# Gallus gallus ACYP2 – Acylphosphatase-2

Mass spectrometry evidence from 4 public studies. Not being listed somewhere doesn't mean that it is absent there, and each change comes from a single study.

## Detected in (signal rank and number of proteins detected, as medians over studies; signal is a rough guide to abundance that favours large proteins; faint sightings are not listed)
breast muscle — no. 190 of 1300 (1 study)
brain — no. 2300 of 6300 (1 study)
liver — no. 2900 of 5300 (1 study)
bursa of Fabricius (Gallus gallus with Reticuloendotheliosis virus) — no. 3900 of 5600 (1 study)